# carA, Carbamoyl phosphate synthase small chain, Streptomyces coelicolor

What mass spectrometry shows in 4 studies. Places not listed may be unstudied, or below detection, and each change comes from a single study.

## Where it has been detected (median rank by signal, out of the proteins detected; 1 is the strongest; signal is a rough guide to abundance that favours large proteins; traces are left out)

- cultured cells; rank 740 of 1800 (4 studies, 270 to 1400)

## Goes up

- strain 2H1I vs wild type — Streptomyces coelicolor colonies grown on SFM agar — 29x (n=3)
- strain 9H1A vs wild type — Streptomyces coelicolor colonies grown on SFM agar — 32x (n=3)

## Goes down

- 65 h vs 33 h after inoculation (after vs before phosphate depletion) — mycelium of Streptomyces coelicolor M1152 from batch fermentations — 1.9x (n=3)